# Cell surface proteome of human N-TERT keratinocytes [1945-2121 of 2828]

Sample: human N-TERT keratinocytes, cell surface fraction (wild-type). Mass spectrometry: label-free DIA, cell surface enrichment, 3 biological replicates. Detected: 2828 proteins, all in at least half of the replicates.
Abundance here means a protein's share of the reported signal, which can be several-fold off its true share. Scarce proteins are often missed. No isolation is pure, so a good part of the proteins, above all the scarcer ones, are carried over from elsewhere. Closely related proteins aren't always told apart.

1945. Protein RCC2 (RCC2); 24 ppm
1946. Probable ATP-dependent RNA helicase DDX46 (DDX46); 24 ppm
1947. Ras-related protein Rab-7b (RAB7B); 24 ppm
1948. ATP synthase peripheral stalk subunit F6, mitochondrial (ATP5PF); 24 ppm
1949. MTOR-associated protein MEAK7 (MEAK7); 24 ppm
1950. Phospholipid hydroperoxide glutathione peroxidase GPX4 (GPX4); 24 ppm
1951. Heterogeneous nuclear ribonucleoprotein L-like (HNRNPLL); 24 ppm
1952. Dynactin subunit 4 (DCTN4); 24 ppm
1953. Solute carrier family 38 member 10 (SLC38A10); 24 ppm
1954. Vitamin K epoxide reductase complex subunit 1-like protein 1 (VKORC1L1); 24 ppm
1955. Myotubularin-related protein 5 (SBF1); 23 ppm
1956. Alpha-adducin (ADD1); 23 ppm
1957. Stromal membrane-associated protein 1 (SMAP1); 23 ppm, found in 2 of 3
1958. Inositol polyphosphate-5-phosphatase A (INPP5A); 23 ppm
1959. Protein furry homolog-like (FRYL); 23 ppm
1960. Platelet-activating factor acetylhydrolase IB subunit alpha2 (PAFAH1B2); 23 ppm
1961. F-actin-uncapping protein LRRC16A (CARMIL1); 23 ppm, found in 2 of 3
1962. Nascent polypeptide-associated complex subunit alpha, muscle-specific form (NACA); 23 ppm
1963. dCTP pyrophosphatase 1 (DCTPP1); 23 ppm
1964. N-alpha-acetyltransferase 15, NatA auxiliary subunit (NAA15); 23 ppm
1965. Eukaryotic translation initiation factor 3 subunit A (EIF3A); 23 ppm
1966. C-terminal-binding protein 1 (CTBP1); 23 ppm
1967. Cleavage stimulation factor subunit 2 (CSTF2); 23 ppm, found in 2 of 3
1968. Multifunctional methyltransferase subunit TRM112-like protein (TRMT112); 23 ppm
1969. Phosphatidylethanolamine-binding protein 1 (PEBP1); 23 ppm
1970. Ribosomal protein S6 kinase alpha-1 (RPS6KA1); 23 ppm
1971. Golgin subfamily A member 1 (GOLGA1); 23 ppm
1972. Poly(A) polymerase alpha (PAPOLA); 23 ppm
1973. Transmembrane emp24 domain-containing protein 4 (TMED4); 23 ppm
1974. Laminin subunit beta-2 (LAMB2); 23 ppm
1975. Chaperone Ric-8A (RIC8A); 23 ppm
1976. Puromycin-sensitive aminopeptidase (NPEPPS); 23 ppm
1977. PRKC apoptosis WT1 regulator protein (PAWR); 23 ppm
1978. Splicing factor, proline- and glutamine-rich (SFPQ); 23 ppm
1979. Cell adhesion molecule CEACAM1 (CEACAM1); 23 ppm
1980. Palmitoyltransferase ZDHHC18 (ZDHHC18); 23 ppm
1981. AP-2 complex subunit alpha-2 (AP2A2); 23 ppm
1982. Spartin (SPART); 23 ppm
1983. Ceramide synthase 3 (CERS3); 23 ppm
1984. Protein kinase C delta type (PRKCD); 23 ppm
1985. Mitochondrial fission 1 protein (FIS1); 23 ppm
1986. Cullin-3 (CUL3); 23 ppm
1987. Unconventional myosin-Id (MYO1D); 23 ppm
1988. Dynein light chain 1, cytoplasmic (DYNLL1); 23 ppm
1989. TBC1 domain family member 2A (TBC1D2); 23 ppm
1990. Proteasome subunit beta type-3 (PSMB3); 23 ppm
1991. Inositol 1,4,5-trisphosphate-gated calcium channel ITPR2 (ITPR2); 23 ppm
1992. Vacuolar protein sorting-associated protein 16 homolog (VPS16); 23 ppm
1993. Nocturnin (NOCT); 23 ppm
1994. Dual oxidase maturation factor 1 (DUOXA1); 22 ppm, found in 2 of 3
1995. NADH dehydrogenase [ubiquinone] 1 alpha subcomplex subunit 8 (NDUFA8); 22 ppm
1996. AP-1 complex subunit mu-2 (AP1M2); 22 ppm
1997. Monofunctional C1-tetrahydrofolate synthase, mitochondrial (MTHFD1L); 22 ppm
1998. Dynamin-2 (DNM2/DNM1); 22 ppm, found in 2 of 3
1999. Large ribosomal subunit protein uL2 (RPL8); 22 ppm
2000. NLR family member X1 (NLRX1); 22 ppm
2001. DnaJ homolog subfamily B member 1 (DNAJB1); 22 ppm
2002. Ataxin-10 (ATXN10); 22 ppm
2003. Cytoplasmic protein NCK2 (NCK2); 22 ppm
2004. Glutamate--cysteine ligase regulatory subunit (GCLM); 22 ppm, found in 2 of 3
2005. Tumor necrosis factor receptor superfamily member 10D (TNFRSF10D); 22 ppm
2006. C-1-tetrahydrofolate synthase, cytoplasmic (MTHFD1); 22 ppm
2007. Pre-mRNA-processing factor 6 (PRPF6); 22 ppm
2008. Proliferation-associated protein 2G4 (PA2G4); 22 ppm
2009. Probable ATP-dependent RNA helicase DDX5 (DDX5); 22 ppm
2010. Ras GTPase-activating protein-binding protein 1 (G3BP1); 22 ppm
2011. GRB10-interacting GYF protein 2 (GIGYF2); 22 ppm
2012. Transaldolase (TALDO1); 22 ppm
2013. Thy-1 membrane glycoprotein (THY1); 22 ppm, found in 2 of 3
2014. Atypical kinase COQ8B, mitochondrial (COQ8B); 22 ppm
2015. Nuclear pore complex protein Nup133 (NUP133); 22 ppm
2016. Alanine--tRNA ligase, cytoplasmic (AARS1); 22 ppm
2017. Golgi-resident adenosine 3',5'-bisphosphate 3'-phosphatase (BPNT2); 22 ppm
2018. PDZ domain-containing protein GIPC1 (GIPC1); 22 ppm
2019. Carboxypeptidase M (CPM); 22 ppm, found in 2 of 3
2020. ER degradation-enhancing alpha-mannosidase-like protein 3 (EDEM3); 22 ppm
2021. Rho GTPase-activating protein 29 (ARHGAP29); 22 ppm
2022. Copine-1 (CPNE1); 22 ppm
2023. 1-phosphatidylinositol 4,5-bisphosphate phosphodiesterase eta-2 (PLCH2); 22 ppm
2024. Epsin-1 (EPN1); 22 ppm
2025. Importin subunit alpha-1 (KPNA2); 22 ppm
2026. 2',5'-phosphodiesterase 12 (PDE12); 22 ppm
2027. DDB1- and CUL4-associated factor 5 (DCAF5); 22 ppm
2028. Reticulocalbin-2 (RCN2); 22 ppm
2029. Collagen alpha-1(IV) chain (COL4A1); 22 ppm
2030. Mesoderm induction early response protein 1 (MIER1); 22 ppm
2031. Dedicator of cytokinesis protein 7 (DOCK7); 22 ppm
2032. Proteasome subunit alpha type-7 (PSMA7); 22 ppm
2033. SNARE-associated protein Snapin (SNAPIN); 22 ppm
2034. von Willebrand factor A domain-containing protein 8 (VWA8); 22 ppm
2035. Gasdermin-D (GSDMD); 22 ppm, found in 2 of 3
2036. Matrix metalloproteinase-15 (MMP15); 22 ppm
2037. SERPINE1 mRNA-binding protein 1 (SERBP1); 22 ppm
2038. tRNA (guanine(26)-N(2))-dimethyltransferase (TRMT1); 21 ppm
2039. 26S proteasome regulatory subunit 6B (PSMC4); 21 ppm
2040. Syntaxin-16 (STX16); 21 ppm
2041. Importin subunit alpha-4 (KPNA3); 21 ppm
2042. Transforming acidic coiled-coil-containing protein 1 (TACC1); 21 ppm
2043. BSD domain-containing protein 1 (BSDC1); 21 ppm
2044. Proteasome subunit alpha type-5 (PSMA5); 21 ppm
2045. Interleukin-31 receptor subunit alpha (IL31RA); 21 ppm
2046. Translation initiation factor eIF2B subunit epsilon (EIF2B5); 21 ppm
2047. N-acetyl-D-glucosamine kinase (NAGK); 21 ppm
2048. Nuclear pore glycoprotein p62 (NUP62); 21 ppm
2049. Threonine--tRNA ligase, mitochondrial (TARS2); 21 ppm
2050. Trans-Golgi network integral membrane protein 2 (TGOLN2); 21 ppm
2051. Semaphorin-4F (SEMA4F); 21 ppm
2052. Aldehyde dehydrogenase, mitochondrial (ALDH2); 21 ppm
2053. Cancer-related nucleoside-triphosphatase (NTPCR); 21 ppm
2054. Coatomer subunit gamma-2 (COPG2); 21 ppm
2055. Nuclear pore complex protein Nup153 (NUP153); 21 ppm
2056. LEM domain-containing protein 2 (LEMD2); 21 ppm
2057. Serine/threonine-protein phosphatase 4 regulatory subunit 2 (PPP4R2); 21 ppm
2058. DnaJ homolog subfamily B member 4 (DNAJB4); 21 ppm
2059. Protein unc-93 homolog B1 (UNC93B1); 21 ppm
2060. Endosomal/lysosomal proton channel TMEM175 (TMEM175); 21 ppm
2061. ATP-binding cassette sub-family F member 3 (ABCF3); 21 ppm
2062. Equilibrative nucleoside transporter 1 (SLC29A1); 21 ppm
2063. Phosphoacetylglucosamine mutase (PGM3); 21 ppm
2064. Thymidine kinase 2, mitochondrial (TK2); 21 ppm, found in 2 of 3
2065. Ubiquitin carboxyl-terminal hydrolase 5 (USP5); 21 ppm
2066. Cytochrome c oxidase copper chaperone (COX17); 21 ppm
2067. Nuclear protein localization protein 4 homolog (NPLOC4); 21 ppm
2068. Protein transport protein Sec24D (SEC24D); 21 ppm, found in 2 of 3
2069. Ubiquitin thioesterase OTUB1 (OTUB1); 21 ppm
2070. Ankyrin repeat and KH domain-containing protein 1 (ANKHD1); 21 ppm, found in 2 of 3
2071. DNA dC->dU-editing enzyme APOBEC-3C (APOBEC3C); 21 ppm
2072. GH3 domain-containing protein (GHDC); 21 ppm
2073. Gasdermin-E (GSDME); 21 ppm
2074. ATP-dependent 6-phosphofructokinase, muscle type (PFKM); 20 ppm
2075. Tetratricopeptide repeat protein 1 (TTC1); 20 ppm
2076. 1-acyl-sn-glycerol-3-phosphate acyltransferase delta (AGPAT4); 20 ppm
2077. Epithelial splicing regulatory protein 1 (ESRP1); 20 ppm
2078. Leucine-rich repeats and immunoglobulin-like domains protein 2 (LRIG2); 20 ppm
2079. Peroxisomal leader peptide-processing protease (TYSND1); 20 ppm
2080. Tyrosine-protein kinase JAK1 (JAK1); 20 ppm
2081. Leucine-rich repeat-containing protein 1 (LRRC1); 20 ppm
2082. Vitamin K-dependent gamma-carboxylase (GGCX); 20 ppm
2083. Protein MIX23 (MIX23); 20 ppm
2084. Beta-hexosaminidase subunit beta (HEXB); 20 ppm
2085. Protein mono-ADP-ribosyltransferase PARP4 (PARP4); 20 ppm
2086. Hepatoma-derived growth factor (HDGF); 20 ppm, found in 2 of 3
2087. Solute carrier family 15 member 4 (SLC15A4); 20 ppm
2088. Serine/threonine-protein phosphatase PGAM5, mitochondrial (PGAM5); 20 ppm
2089. Tyrosine-protein phosphatase non-receptor type 9 (PTPN9); 20 ppm
2090. Pleckstrin homology domain-containing family O member 2 (PLEKHO2); 20 ppm
2091. Probable arginine--tRNA ligase, mitochondrial (RARS2); 20 ppm
2092. E3 ubiquitin-protein ligase Itchy homolog (ITCH); 20 ppm
2093. Aspartate--tRNA ligase, cytoplasmic (DARS1); 20 ppm
2094. Long-chain-fatty-acid--CoA ligase 1 (ACSL1); 20 ppm
2095. Large ribosomal subunit protein eL30 (RPL30); 20 ppm, found in 2 of 3
2096. Proteasome inhibitor PI31 subunit (PSMF1); 20 ppm
2097. Breakpoint cluster region protein (BCR); 20 ppm
2098. Neurofilament light polypeptide (NEFL); 20 ppm
2099. Keratin, type I cytoskeletal 18 (KRT18); 20 ppm, found in 2 of 3
2100. Large ribosomal subunit protein eL28 (RPL28); 20 ppm
2101. Protein Hook homolog 3 (HOOK3); 20 ppm
2102. Large ribosomal subunit protein eL24 (RPL24); 20 ppm
2103. Nuclear pore complex protein Nup160 (NUP160); 20 ppm
2104. Large ribosomal subunit protein uL22 (RPL17); 20 ppm, found in 2 of 3
2105. Ankycorbin (RAI14); 20 ppm
2106. Kelch-like ECH-associated protein 1 (KEAP1); 20 ppm
2107. Complement C3 (C3); 20 ppm, found in 2 of 3
2108. Oxysterol-binding protein-related protein 3 (OSBPL3); 20 ppm
2109. Cell division cycle and apoptosis regulator protein 1 (CCAR1); 20 ppm
2110. Dyslexia-associated protein KIAA0319-like protein (KIAA0319L); 20 ppm
2111. Signal recognition particle 9 kDa protein (SRP9); 20 ppm
2112. WD repeat and FYVE domain-containing protein 2 (WDFY2); 20 ppm
2113. Poly(U)-binding-splicing factor PUF60 (PUF60); 19 ppm
2114. COP9 signalosome complex subunit 8 (COPS8); 19 ppm
2115. Calcineurin B homologous protein 1 (CHP1); 19 ppm
2116. Cytoplasmic dynein 1 light intermediate chain 1 (DYNC1LI1); 19 ppm
2117. Glutaredoxin-related protein 5, mitochondrial (GLRX5); 19 ppm
2118. Protein FAM177A1 (FAM177A1); 19 ppm
2119. Elongator complex protein 1 (ELP1); 19 ppm
2120. Myeloid differentiation primary response protein MyD88 (MYD88); 19 ppm
2121. Interferon regulatory factor 2-binding protein 2 (IRF2BP2); 19 ppm